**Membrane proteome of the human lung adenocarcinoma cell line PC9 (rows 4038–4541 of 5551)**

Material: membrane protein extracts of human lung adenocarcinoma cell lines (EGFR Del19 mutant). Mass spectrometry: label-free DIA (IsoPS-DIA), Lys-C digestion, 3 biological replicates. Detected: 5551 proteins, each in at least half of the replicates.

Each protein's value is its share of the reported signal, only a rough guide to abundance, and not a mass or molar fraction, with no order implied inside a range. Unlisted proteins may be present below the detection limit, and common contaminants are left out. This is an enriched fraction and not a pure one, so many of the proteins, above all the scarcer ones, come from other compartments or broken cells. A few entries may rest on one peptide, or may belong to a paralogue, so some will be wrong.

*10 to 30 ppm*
ABTB3, Ankyrin repeat- and BTB/POZ domain-containing protein 3
ACSS1, Acetyl-coenzyme A synthetase 2-like, mitochondrial
AHR, Aryl hydrocarbon receptor
AIP, AH receptor-interacting protein
AKAP13, A-kinase anchor protein 13
ALDH5A1, Succinate-semialdehyde dehydrogenase, mitochondrial
ANP32A, Acidic leucine-rich nuclear phosphoprotein 32 family member A
AP1S1, AP-1 complex subunit sigma-1A
APBB2, Amyloid beta precursor protein binding family B member 2
ARHGDIB, Rho GDP-dissociation inhibitor 2
ARHGEF16, Rho guanine nucleotide exchange factor 16
ARHGEF6, Rho guanine nucleotide exchange factor 6
ASAP1, Arf-GAP with SH3 domain, ANK repeat and PH domain-containing protein 1
ATP13A4, Probable cation-transporting ATPase 13A4
ATP2A1, Sarcoplasmic/endoplasmic reticulum calcium ATPase 1
ATPAF2, ATP synthase mitochondrial F1 complex assembly factor 2
B3GNT7, UDP-GlcNAc:betaGal beta-1,3-N-acetylglucosaminyltransferase 7
BCAT2, Branched-chain-amino-acid aminotransferase, mitochondrial
BICD1, Protein bicaudal D homolog 1
BLTP3B, Bridge-like lipid transfer protein family member 3B
BSDC1, BSD domain-containing protein 1
BUB1, Mitotic checkpoint serine/threonine-protein kinase BUB1
C1orf21, Uncharacterized protein C1orf21
C4A/C4B, Complement C4-A
CAPZA2, F-actin-capping protein subunit alpha-2
CARS1, Cysteine--tRNA ligase, cytoplasmic
CBX3, Chromobox protein homolog 3
CCDC6, Coiled-coil domain-containing protein 6
CD2AP, CD2-associated protein
CDK5RAP1, Mitochondrial tRNA methylthiotransferase CDK5RAP1
CEP250, Centrosome-associated protein CEP250
CEP78, Centrosomal protein of 78 kDa
CES1P1, Putative inactive carboxylesterase 4
CETN1, Centrin-1
CFI, Complement factor I
CHID1, Chitinase domain-containing protein 1
CLIP1, CAP-Gly domain-containing linker protein 1
CNDP2, Cytosolic non-specific dipeptidase
COPZ1, Coatomer subunit zeta-1
COX15, Heme A synthase COX15
CTBP1, C-terminal-binding protein 1
CTPS2, CTP synthase 2
DCBLD1, Discoidin, CUB and LCCL domain-containing protein 1
DCTN5, Dynactin subunit 5
DDX52, Probable ATP-dependent RNA helicase DDX52
DGUOK, Deoxyguanosine kinase, mitochondrial
DHRS4L2, Dehydrogenase/reductase SDR family member 4-like 2
DHX57, Putative ATP-dependent RNA helicase DHX57
DRG2, Developmentally-regulated GTP-binding protein 2
EEFSEC, Selenocysteine-specific elongation factor
EHBP1L1, EH domain-binding protein 1-like protein 1
EIF4H, Eukaryotic translation initiation factor 4H
ELAVL1, ELAV-like protein 1
EPG5, Ectopic P granules protein 5 homolog
EPN2, Epsin-2
ESF1, ESF1 homolog
FA2H, Fatty acid 2-hydroxylase
FAM114A2, Protein FAM114A2
FAM50A, Protein FAM50A
FECH, Ferrochelatase, mitochondrial
FKBP11, Peptidyl-prolyl cis-trans isomerase FKBP11
FKBP2, Peptidyl-prolyl cis-trans isomerase FKBP2
FRMD3, FERM domain-containing protein 3
FRYL, Protein furry homolog-like
GDAP1, Ganglioside-induced differentiation-associated protein 1
GDI1, Rab GDP dissociation inhibitor alpha
GFM2, Ribosome-releasing factor 2, mitochondrial
GNPNAT1, Glucosamine 6-phosphate N-acetyltransferase
GPS2, G protein pathway suppressor 2
GRIPAP1, GRIP1-associated protein 1
GSK3B, Glycogen synthase kinase-3 beta
HEXIM1, Protein HEXIM1
HLTF, Helicase-like transcription factor
HMMR, Hyaluronan mediated motility receptor
HMOX1, Heme oxygenase 1
HPS6, BLOC-2 complex member HPS6
HSF1, Heat shock factor protein 1
HSPG2, Basement membrane-specific heparan sulfate proteoglycan core protein
IFT122, Intraflagellar transport protein 122 homolog
ILKAP, Integrin-linked kinase-associated serine/threonine phosphatase 2C
IRAK1, Interleukin-1 receptor-associated kinase 1
KIAA1217, Sickle tail protein homolog
KIF11, Kinesin-like protein KIF11
KIFC1, Kinesin-like protein KIFC1
LACTB, Serine beta-lactamase-like protein LACTB, mitochondrial
LGMN, Legumain
LHFPL2, LHFPL tetraspan subfamily member 2 protein
LIMK1, LIM domain kinase 1
LIMK2, LIM domain kinase 2
LIMS1/LIMS2, LIM and senescent cell antigen-like-containing domain protein 1
LRATD2, Protein LRATD2
MANBA, Beta-mannosidase
MAP1LC3A, Microtubule-associated protein 1 light chain 3 alpha
MAPK13, Mitogen-activated protein kinase 13
ME2, NAD-dependent malic enzyme, mitochondrial
MEPCE, 7SK snRNA methylphosphate capping enzyme
METTL8, tRNA N(3)-cytidine methyltransferase METTL8, mitochondrial
MICAL2, [F-actin]-monooxygenase MICAL2
MLH1, DNA mismatch repair protein Mlh1
MON1B, Vacuolar fusion protein MON1 homolog B
MORC2, ATPase MORC2
MTFMT, Methionyl-tRNA formyltransferase, mitochondrial
NAA10, N-alpha-acetyltransferase 10
NAP1L4, Nucleosome assembly protein 1-like 4
NAXE, NAD(P)H-hydrate epimerase
NDUFAF7, Protein arginine methyltransferase NDUFAF7, mitochondrial
NOLC1, Nucleolar and coiled-body phosphoprotein 1
NR3C1, Glucocorticoid receptor
NUP214, Nuclear pore complex protein Nup214
NUP58, Nucleoporin p58/p45
OGA, Protein O-GlcNAcase
PAK3/PAK1, Serine/threonine-protein kinase PAK 3
PARVA, Alpha-parvin
PBRM1, Protein polybromo-1
PDK3, [Pyruvate dehydrogenase (acetyl-transferring)] kinase isozyme 3, mitochondrial
PDPK1, 3-phosphoinositide-dependent protein kinase 1
PDZD11, PDZ domain-containing protein 11
PIP4P1, Type 1 phosphatidylinositol 4,5-bisphosphate 4-phosphatase
PKP4, Plakophilin-4
PLBD2, Putative phospholipase B-like 2
POLR3F, DNA-directed RNA polymerase III subunit RPC6
PPAT, Amidophosphoribosyltransferase
PPCS, Phosphopantothenate--cysteine ligase
PPP6R3, Serine/threonine-protein phosphatase 6 regulatory subunit 3
PSMB7, Proteasome subunit beta type-7
PSMD10, 26S proteasome non-ATPase regulatory subunit 10
PSMF1, Proteasome inhibitor PI31 subunit
PUM2, Pumilio homolog 2
PXN, Paxillin
QSER1, Glutamine and serine-rich protein 1
RAB7B, Ras-related protein Rab-7b
RAPGEF6, Rap guanine nucleotide exchange factor 6
RBMX2, RNA-binding motif protein, X-linked 2
RECQL5, ATP-dependent DNA helicase Q5
RIPK4, Receptor-interacting serine/threonine-protein kinase 4
RNF20, E3 ubiquitin-protein ligase BRE1A
RPF1, Ribosome production factor 1
RPF2, Ribosome production factor 2 homolog
SCAF4, SR-related and CTD-associated factor 4
SCAMP3, Secretory carrier-associated membrane protein 3
SEC23IP, SEC23-interacting protein
SENP3, Sentrin-specific protease 3
SLC25A52/SLC25A51, Mitochondrial nicotinamide adenine dinucleotide transporter SLC25A52
SLC29A2, Equilibrative nucleoside transporter 2
SLC35A1, CMP-sialic acid transporter
SLC45A4, Solute carrier family 45 member 4
SMAD2, Mothers against decapentaplegic homolog 2
SMARCC1, SWI/SNF complex subunit SMARCC1
SMARCE1, SWI/SNF-related matrix-associated actin-dependent regulator of chromatin subfamily E member 1
SMN1, Survival motor neuron protein
SMURF2, E3 ubiquitin-protein ligase SMURF2
SNX30, Sorting nexin-30
SPAG9, C-Jun-amino-terminal kinase-interacting protein 4
SPAST, Spastin
SPG21, Maspardin
SPRED2, Sprouty-related, EVH1 domain-containing protein 2
SRP19, Signal recognition particle 19 kDa protein
ST6GALNAC4, Alpha-N-acetyl-neuraminyl-2,3-beta-galactosyl-1,3-N-acetyl-galactosaminide alpha-2,6-sialyltransferase
STMN1, Stathmin
SYT1, Synaptotagmin-1
TACC1, Transforming acidic coiled-coil-containing protein 1
TBC1D12, TBC1 domain family member 12
TCTN2, Tectonic-2
TGFBR3, Transforming growth factor beta receptor type 3
THUMPD1, THUMP domain-containing protein 1
THUMPD3, tRNA (guanine(6)-N(2))-methyltransferase THUMP3
TKFC, Triokinase/FMN cyclase
TMED3, Transmembrane emp24 domain-containing protein 3
TMEM132A, Transmembrane protein 132A
TMEM161A, Transmembrane protein 161A
TNFSF13, Tumor necrosis factor ligand superfamily member 13
TPD52, Tumor protein D52
TRAF7, E3 ubiquitin-protein ligase TRAF7
TRAPPC11, Trafficking protein particle complex subunit 11
TRAPPC14, Trafficking protein particle complex subunit 14
TRIM56, E3 ubiquitin-protein ligase TRIM56
TRMT61B, tRNA (adenine(58)-N(1))-methyltransferase, mitochondrial
TTI2, TELO2-interacting protein 2
TULP3, Tubby-related protein 3
TXNDC9, Thioredoxin domain-containing protein 9
UBA6, Ubiquitin-like modifier-activating enzyme 6
USP19, Ubiquitin carboxyl-terminal hydrolase 19
UTP3, Something about silencing protein 10
VAC14, Protein VAC14 homolog
VPS50, Syndetin
VPS53, Vacuolar protein sorting-associated protein 53 homolog
VWA1, von Willebrand factor A domain-containing protein 1
WDR70, WD repeat-containing protein 70
WDR74, WD repeat-containing protein 74
XPOT, Exportin-T
YTHDF2, YTH domain-containing family protein 2
ZFR, Zinc finger RNA-binding protein
ZMYM3, Zinc finger MYM-type protein 3

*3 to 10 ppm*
ABCB1, ATP-dependent translocase ABCB1
ABR, Active breakpoint cluster region-related protein
ACAD10, Acyl-CoA dehydrogenase family member 10
ACOT2, Acyl-coenzyme A thioesterase 2, mitochondrial
AKAP10, A-kinase anchor protein 10, mitochondrial
AKT1, RAC-alpha serine/threonine-protein kinase
ANAPC4, Anaphase-promoting complex subunit 4
ANO9, Anoctamin-9
ANXA6, Annexin A6
ANXA9, Annexin A9
APPL2, DCC-interacting protein 13-beta
ARAP3, Arf-GAP with Rho-GAP domain, ANK repeat and PH domain-containing protein 3
ARHGAP26, Rho GTPase-activating protein 26
ARHGEF1, Rho guanine nucleotide exchange factor 1
ATAD2, ATPase family AAA domain-containing protein 2
ATM, Serine-protein kinase ATM
ATP10D, Phospholipid-transporting ATPase VD
ATP5PF, ATP synthase peripheral stalk subunit F6, mitochondrial
ATP8A1, Phospholipid-transporting ATPase IA
BAZ1B, Tyrosine-protein kinase BAZ1B
BCCIP, BRCA2 and CDKN1A-interacting protein
C6orf132, Uncharacterized protein C6orf132
CA9, Carbonic anhydrase 9
CAB39, Calcium-binding protein 39
CABLES2, CDK5 and ABL1 enzyme substrate 2
CASP8, Caspase-8
CAST, Calpastatin
CCDC186, Coiled-coil domain-containing protein 186
CCDC22, Coiled-coil domain-containing protein 22
CCNK, Cyclin-K
CD38, ADP-ribosyl cyclase/cyclic ADP-ribose hydrolase 1
CDC45, Cell division control protein 45 homolog
CDC5L, Cell division cycle 5-like protein
CDKN2AIP, CDKN2A-interacting protein
CEBPB, CCAAT/enhancer-binding protein beta
CEBPZOS, Protein CEBPZOS
CEP55, Centrosomal protein of 55 kDa
CGGBP1, CGG triplet repeat-binding protein 1
CGN, Cingulin
CHD1L, Chromodomain-helicase-DNA-binding protein 1-like
CHRM3, Muscarinic acetylcholine receptor M3
CHST3, Carbohydrate sulfotransferase 3
CIAPIN1, Anamorsin
CLCN4, H(+)/Cl(-) exchange transporter 4
CLEC9A, C-type lectin domain family 9 member A
CNEP1R1, Nuclear envelope phosphatase-regulatory subunit 1
COASY, Bifunctional coenzyme A synthase
COBL, Protein cordon-bleu
COG2, Conserved oligomeric Golgi complex subunit 2
COG4, Conserved oligomeric Golgi complex subunit 4
COPS4, COP9 signalosome complex subunit 4
COQ8A, Atypical kinase COQ8A, mitochondrial
COX6A1, Cytochrome c oxidase subunit 6A1, mitochondrial
CPSF3, Cleavage and polyadenylation specificity factor subunit 3
CPVL, Probable serine carboxypeptidase CPVL
CRELD2, Protein disulfide isomerase CRELD2
CTBP2, C-terminal-binding protein 2
CTR9, RNA polymerase-associated protein CTR9 homolog
CTSH, Pro-cathepsin H
DCAF8, DDB1- and CUL4-associated factor 8
DCTN2, Dynactin subunit 2
DDX49, Probable ATP-dependent RNA helicase DDX49
DGCR2, Integral membrane protein DGCR2/IDD
DHX32, Putative pre-mRNA-splicing factor ATP-dependent RNA helicase DHX32
DHX38, Pre-mRNA-splicing factor ATP-dependent RNA helicase PRP16
DNAAF5, Dynein axonemal assembly factor 5
DNAJB4, DnaJ homolog subfamily B member 4
DNMBP, Dynamin-binding protein
DOLK, Dolichol kinase
EFL1, Elongation factor-like GTPase 1
EHBP1, EH domain-binding protein 1
EIF2B5, Translation initiation factor eIF2B subunit epsilon
ELOC, Elongin-C
EPB41, Protein 4.1
ERI3, ERI1 exoribonuclease 3
ETNK1, Ethanolamine kinase 1
EXO1, Exonuclease 1
EXOSC8, Exosome complex component RRP43
FAM210B, Protein FAM210B, mitochondrial
FAM91A1, Protein FAM91A1
FANCD2, Fanconi anemia group D2 protein
FBXL2, F-box/LRR-repeat protein 2
FHOD1, FH1/FH2 domain-containing protein 1
FKBP3, Peptidyl-prolyl cis-trans isomerase FKBP3
FLAD1, FAD synthase
FN3K, Fructosamine-3-kinase
FUBP3, Far upstream element-binding protein 3
FZD1, Frizzled-1
GALNT16, Polypeptide N-acetylgalactosaminyltransferase 16
GATM, Glycine amidinotransferase, mitochondrial
GLTP, Glycolipid transfer protein
GNAO1, Guanine nucleotide-binding protein G(o) subunit alpha
GOLPH3, Golgi phosphoprotein 3
GOLPH3L, Golgi phosphoprotein 3-like
GRAMD1C, Protein Aster-C
GRB7, Growth factor receptor-bound protein 7
GRN, Progranulin
GTF2H4, General transcription factor IIH subunit 4
H3-4, Histone H3.1t
HDAC2, Histone deacetylase 2
HEATR3, HEAT repeat-containing protein 3
HECTD4, Probable E3 ubiquitin-protein ligase HECTD4
HGSNAT, Heparan-alpha-glucosaminide N-acetyltransferase
HID1, Protein HID1
HMCES, Abasic site processing protein HMCES
HMGCS1, Hydroxymethylglutaryl-CoA synthase, cytoplasmic
HPS3, BLOC-2 complex member HPS3
HSD3B7, 3 beta-hydroxysteroid dehydrogenase type 7
IFNGR2, Interferon gamma receptor 2
INTS1, Integrator complex subunit 1
INTS14, Integrator complex subunit 14
ITGA4, Integrin alpha-4
ITGB2, Integrin beta-2
ITPRIPL2, Inositol 1,4,5-trisphosphate receptor-interacting protein-like 2
KALRN, Kalirin
KDM1A, Lysine-specific histone demethylase 1A
KITLG, Kit ligand
KNOP1, Lysine-rich nucleolar protein 1
LIG1, DNA ligase 1
LMO7, LIM domain only protein 7
LRIG2, Leucine-rich repeats and immunoglobulin-like domains protein 2
LRP11, Low-density lipoprotein receptor-related protein 11
LRRC40, Leucine-rich repeat-containing protein 40
LRRFIP2, Leucine-rich repeat flightless-interacting protein 2
LRSAM1, E3 ubiquitin-protein ligase LRSAM1
LRWD1, Leucine-rich repeat and WD repeat-containing protein 1
LSM4, U6 snRNA-associated Sm-like protein LSm4
LUC7L, Putative RNA-binding protein Luc7-like 1
LYSMD3, LysM and putative peptidoglycan-binding domain-containing protein 3
MAB21L4, Protein mab-21-like 4
MACROD1, ADP-ribose glycohydrolase MACROD1
MACROH2A2, Core histone macro-H2A.2
MAGI1, Membrane-associated guanylate kinase, WW and PDZ domain-containing protein 1
MAN2A2, Alpha-mannosidase 2x
MAP2K4, Dual specificity mitogen-activated protein kinase kinase 4
MAP7D1, MAP7 domain-containing protein 1
MARF1, Meiosis regulator and mRNA stability factor 1
MBOAT2, Membrane-bound glycerophospholipid O-acyltransferase 2
MED20, Mediator of RNA polymerase II transcription subunit 20
METTL13, eEF1A lysine and N-terminal methyltransferase
MFSD6, Major facilitator superfamily domain-containing protein 6
MFSD9, Major facilitator superfamily domain-containing protein 9
MGA, MAX gene-associated protein
MID1, E3 ubiquitin-protein ligase Midline-1
MIX23, Protein MIX23
MLLT1, Protein ENL
MMS19, MMS19 nucleotide excision repair protein homolog
MON2, Protein MON2 homolog
MRPL30, Large ribosomal subunit protein uL30m
MRPS25, Small ribosomal subunit protein mS25
MRPS28, Small ribosomal subunit protein bS1m
MSRB2, Methionine-R-sulfoxide reductase B2, mitochondrial
MTFR1, Mitochondrial fission regulator 1
MTPN, Myotrophin
MUC16, Mucin-16
MUC20, Mucin-20
MYH10, Myosin-10
NAV1, Neuron navigator 1
NCKIPSD, NCK-interacting protein with SH3 domain
NDC80, Kinetochore protein NDC80 homolog
NECTIN3, Nectin-3
NELFB, Negative elongation factor B
NHLH2, Helix-loop-helix protein 2
NQO1, NAD(P)H dehydrogenase [quinone] 1
NRF1, Nuclear respiratory factor 1
NSA2, Ribosome biogenesis protein NSA2 homolog
NUB1, NEDD8 ultimate buster 1
NUF2, Kinetochore protein Nuf2
NVL, Nuclear valosin-containing protein-like
OCRL, Inositol polyphosphate 5-phosphatase OCRL
ORC3, Origin recognition complex subunit 3
P3H2, Prolyl 3-hydroxylase 2
PAF1, RNA polymerase II-associated factor 1 homolog
PAFAH1B1, Platelet-activating factor acetylhydrolase IB subunit beta
PANK4, 4'-phosphopantetheine phosphatase
PARVB, Beta-parvin
PBDC1, Protein PBDC1
PCSK9, Proprotein convertase subtilisin/kexin type 9
PDLIM5, PDZ and LIM domain protein 5
PDSS2, All trans-polyprenyl-diphosphate synthase PDSS2
PEPD, Xaa-Pro dipeptidase
PGM5, Phosphoglucomutase-like protein 5
PIP4K2A, Phosphatidylinositol 5-phosphate 4-kinase type-2 alpha
PLA2G4C, Cytosolic phospholipase A2 gamma
PLAU, Urokinase-type plasminogen activator
POLD2, DNA polymerase delta subunit 2
POLDIP3, Polymerase delta-interacting protein 3
POLR2G, DNA-directed RNA polymerase II subunit RPB7
PPP1R18, Phostensin
PPP3CA, Protein phosphatase 3 catalytic subunit alpha
PPP4R3A, Serine/threonine-protein phosphatase 4 regulatory subunit 3A
PPP6C, Serine/threonine-protein phosphatase 6 catalytic subunit
PRKCE, Protein kinase C epsilon type
PROM1, Prominin-1
PRSS8, Prostasin
PSD3, PH and SEC7 domain-containing protein 3
PSIP1, PC4 and SFRS1-interacting protein
PSPH, Phosphoserine phosphatase
PTCD2, Pentatricopeptide repeat-containing protein 2, mitochondrial
PTPN9, Tyrosine-protein phosphatase non-receptor type 9
PXYLP1, 2-phosphoxylose phosphatase 1
RAB11FIP1, Rab11 family-interacting protein 1
RASL11A, Ras-like protein family member 11A
RBM47, RNA-binding protein 47
RCE1, CAAX prenyl protease 2
RCL1, RNA 3'-terminal phosphate cyclase-like protein
RCOR1, REST corepressor 1
REEP6, Receptor expression-enhancing protein 6
RFTN1, Raftlin
RHOQ, Rho-related GTP-binding protein RhoQ
RHPN2, Rhophilin-2
RIC8A, Chaperone Ric-8A
RIN1, Ras and Rab interactor 1
RNASEH1, Ribonuclease H1
RNF121, E3 ubiquitin ligase RNF121
RNF170, E3 ubiquitin-protein ligase RNF170
RNF217, E3 ubiquitin-protein ligase RNF217
RO60, RNA-binding protein RO60
RPS21, Small ribosomal subunit protein eS21
RPS6KA5, Ribosomal protein S6 kinase alpha-5
RRP36, Ribosomal RNA processing protein 36 homolog
RRP8, Ribosomal RNA-processing protein 8
S100A13, Protein S100-A13
SAP18, Histone deacetylase complex subunit SAP18
SCAF1, Splicing factor, arginine/serine-rich 19
SCN9A, Sodium channel protein type 9 subunit alpha
SDK1, Protein sidekick-1
SELENON, Selenoprotein N
SEMA3C, Semaphorin-3C
SEMA6A, Semaphorin-6A
SH3PXD2B, SH3 and PX domain-containing protein 2B
SHTN1, Shootin-1
SIDT2, SID1 transmembrane family member 2
SLC25A21, Mitochondrial 2-oxodicarboxylate carrier
SLC25A43, Solute carrier family 25 member 43
SLC38A7, Sodium-coupled neutral amino acid transporter 7
SLFN13, Schlafen family member 13
SLITRK6, SLIT and NTRK-like protein 6
SMIM11, Small integral membrane protein 11
SMPDL3A, Cyclic GMP-AMP phosphodiesterase SMPDL3A
SMU1, WD40 repeat-containing protein SMU1
SMURF1, E3 ubiquitin-protein ligase SMURF1
SNAP47, Synaptosomal-associated protein 47
SNRNP27, U4/U6.U5 small nuclear ribonucleoprotein 27 kDa protein
SNX25, Sorting nexin-25
SNX5, Sorting nexin-5
SORT1, Sortilin
SPAG4, Sperm-associated antigen 4 protein
SRRM1, Serine/arginine repetitive matrix protein 1
ST3GAL2, CMP-N-acetylneuraminate-beta-galactosamide-alpha-2,3-sialyltransferase 2
ST6GAL1, Beta-galactoside alpha-2,6-sialyltransferase 1
STAT6, Signal transducer and activator of transcription 6
STK3, Serine/threonine-protein kinase 3
STRIP1, Striatin-interacting protein 1
STUB1, E3 ubiquitin-protein ligase CHIP
STX2, Syntaxin-2
SUPT5H, Transcription elongation factor SPT5
SWAP70, Switch-associated protein 70
SYTL2, Synaptotagmin-like protein 2
TADA1, Transcriptional adapter 1
TAF6, Transcription initiation factor TFIID subunit 6
TBC1D23, TBC1 domain family member 23
TEX10, Testis-expressed protein 10
TFIP11, Tuftelin-interacting protein 11
THOC5, THO complex subunit 5
TIAM1, Rho guanine nucleotide exchange factor TIAM1
TK1, Thymidine kinase, cytosolic
TLCD3A, TLC domain-containing protein 3A
TLR5, Toll-like receptor 5
TLR6, Toll-like receptor 6
TM7SF2, Delta(14)-sterol reductase TM7SF2
TMCO3, Transmembrane and coiled-coil domain-containing protein 3
TMEM185A, Transmembrane protein 185A
TMX4, Thioredoxin-related transmembrane protein 4
TNC, Tenascin
TNPO3, Transportin-3
TOP2B, DNA topoisomerase 2-beta
TRAPPC1, Trafficking protein particle complex subunit 1
TRAPPC10, Trafficking protein particle complex subunit 10
TRIM4, E3 ubiquitin-protein ligase TRIM4
TRIOBP, TRIO and F-actin-binding protein
TTPAL, Alpha-tocopherol transfer protein-like
TWNK, Twinkle mtDNA helicase
TXLNG, Gamma-taxilin
TXN2, Thioredoxin, mitochondrial
TYK2, Non-receptor tyrosine-protein kinase TYK2
UBE2O, (E3-independent) E2 ubiquitin-conjugating enzyme
UBE3B, Ubiquitin-protein ligase E3B
UCK2, Uridine-cytidine kinase 2
UFC1, Ubiquitin-fold modifier-conjugating enzyme 1
URGCP, Up-regulator of cell proliferation
USP11, Ubiquitin carboxyl-terminal hydrolase 11
USP54, Ubiquitin carboxyl-terminal hydrolase 54
USP8, Ubiquitin carboxyl-terminal hydrolase 8
UTP18, U3 small nucleolar RNA-associated protein 18 homolog
VASN, Vasorin
VIRMA, Protein virilizer homolog
VLDLR, Very low-density lipoprotein receptor
VPS13B, Intermembrane lipid transfer protein VPS13B
VPS37A, Vacuolar protein sorting-associated protein 37A
VPS52, Vacuolar protein sorting-associated protein 52 homolog
VRK1, Serine/threonine-protein kinase VRK1
WARS1, Tryptophan--tRNA ligase, cytoplasmic
WASHC2A, WASH complex subunit 2A
WDR26, WD repeat-containing protein 26
XAB2, Pre-mRNA-splicing factor SYF1
XPO7, Exportin-7
ZC3H7A, Zinc finger CCCH domain-containing protein 7A
ZFYVE27, Protrudin
ZMYM2, Zinc finger MYM-type protein 2
ZNF207, BUB3-interacting and GLEBS motif-containing protein ZNF207